Bos taurus CPPED1 – Serine/threonine-protein phosphatase CPPED1

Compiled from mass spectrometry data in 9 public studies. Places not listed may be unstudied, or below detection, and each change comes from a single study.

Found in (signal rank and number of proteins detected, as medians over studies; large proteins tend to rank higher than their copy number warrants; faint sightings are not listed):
submandibular gland | no. 240 of 3100 (1 study)
kidney | no. 830 of 5200 (1 study)
MDBK cells | no. 1100 of 3100 (1 study)
MDBK cells (Bos taurus with Caprine alphaherpesvirus 1) | no. 1200 of 3100 (1 study)
testis | no. 1500 of 4400 (1 study)
sperm | no. 1000 of 2100 (2 studies, 910 to 1200)
arcuate nucleus | no. 1900 of 4300 (1 study)
rumen epithelium | no. 1700 of 3000 (1 study)

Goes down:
heat inactivation after EV depletion vs heat inactivation before EV depletion [small extracellular vesicles isolated by ultracentrifugation from foetal bovine serum]: 1.7× (n=3)